MYZAP (Myocardial zonula adherens protein), Homo sapiens

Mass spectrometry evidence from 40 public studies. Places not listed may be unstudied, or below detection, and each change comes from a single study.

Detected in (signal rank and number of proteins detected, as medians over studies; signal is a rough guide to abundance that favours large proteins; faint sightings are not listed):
right atrial appendage: rank 420 of 3900 (1 study)
left atrial appendage: rank 660 of 2200 (1 study)
urinary bladder: rank 980 of 4600 (1 study)
left ventricle myocardium: rank 880 of 2800 (1 study)
left ventricle: rank 1300 of 5000 (5 studies, 920 to 1800)
heart left ventricle: rank 1000 of 3100 (3 studies, 720 to 1600)
interventricular septum: rank 1600 of 5400 (1 study)
heart: rank 1400 of 4200 (3 studies, 1300 to 1400)
right atrium: rank 1600 of 5200 (2 studies, 1300 to 1800)
myocardium: rank 1300 of 2800 (1 study)
iPSC-derived cardiomyocytes: rank 2100 of 6000 (3 studies, 1700 to 7400)
kidney endothelial cells: rank 2500 of 8500 (1 study)
left atrium: rank 2000 of 5300 (1 study)
placental villi (Homo sapiens with Zika virus): rank 1900 of 3200 (1 study)
cardiac organoids: rank 2400 of 5200 (2 studies, 2200 to 2700)
placental villi: rank 2000 of 3200 (1 study)
cardiac endothelial cells: rank 3300 of 8400 (1 study)
aortic endothelial cells: rank 3400 of 8600 (1 study)
stratum corneum: rank 2200 of 3500 (1 study)
dermal microvascular endothelial cells: rank 3100 of 6500 (1 study)
lung endothelial cells: rank 3600 of 8500 (1 study)
skin: rank 2300 of 3400 (1 study)
anterior lens capsule: rank 3100 of 5500 (1 study)
brain endothelial cells: rank 3900 of 8500 (1 study)
organotypic epidermis: rank 3600 of 6700 (1 study)
liver endothelial cells: rank 4500 of 8400 (1 study)
intestinal organoid monolayers (Homo sapiens with microbial community): rank 3900 of 6300 (1 study)
jejunal enterocytes: rank 4000 of 6200 (1 study)
granulosa cells: rank 4000 of 5700 (1 study)
HFFF-TERT fibroblasts (Homo sapiens with human cytomegalovirus): rank 4800 of 7300 (1 study)
blood outgrowth endothelial cells: rank 5800 of 8300 (1 study)

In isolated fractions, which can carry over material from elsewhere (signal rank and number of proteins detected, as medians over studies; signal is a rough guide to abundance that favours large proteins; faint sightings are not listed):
placenta, extracellular matrix: rank 320 of 1100 (1 study)

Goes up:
compound T (48 h) vs DMSO [human PC3 cells]: 6.9x (n=3)
rosiglitazone vs DMSO (4 days) [in vitro differentiated human SGBS adipocytes]: 3.4x (n=4)
10 µM TBBPS vs DMSO (4 days) [in vitro differentiated human SGBS adipocytes]: 2.1x (n=4)
10 µM TCBPS vs DMSO (4 days) [in vitro differentiated human SGBS adipocytes]: 2.1x (n=4)
rosiglitazone vs DMSO (8 days) [in vitro differentiated human SGBS adipocytes]: 2.6x (n=3); this study has 2 more such comparisons
hypoxia vs normoxia, both at pH 6.4 [human SW1222 colorectal cancer cells]: 6.1x (n=3)
acidic pH 6.4 vs pH 7.4, both in hypoxia [human SW1222 colorectal cancer cells]: 6.7x (n=3)

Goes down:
influenza A virus infection (18 h) vs mock [human A549 cells]: quantified only in mock (n=3)
fibroid vs myometrium [uterine fibroid tissue from women undergoing surgery vs uterine myometrium tissue from women undergoing surgery for uterine fibroids]: 1.4x (n=39)